## Schizosaccharomyces pombe zhf1 (Zinc homeostasis factor 1)

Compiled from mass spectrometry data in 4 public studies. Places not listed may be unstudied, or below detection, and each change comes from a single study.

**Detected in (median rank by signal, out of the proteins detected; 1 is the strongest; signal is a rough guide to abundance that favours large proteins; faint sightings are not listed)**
  cultured cells; #1200 of 2400 (3 studies, 500 to 2200)

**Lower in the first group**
  fission yeast p41-nmt1:slp1 cells grown in EMM; thiamine (5 h, slp1 repression) vs 0 h: 1.6× (n=4)
  Schizosaccharomyces pombe whole-cell lysates; phosphate-free medium for 8 h vs before starvation: 1.6×
  Schizosaccharomyces pombe whole-cell lysates; phosphate-free medium for 12 h vs before starvation: 1.7×
  Schizosaccharomyces pombe whole-cell lysates; phosphate-free medium for 24 h vs before starvation: 2.3×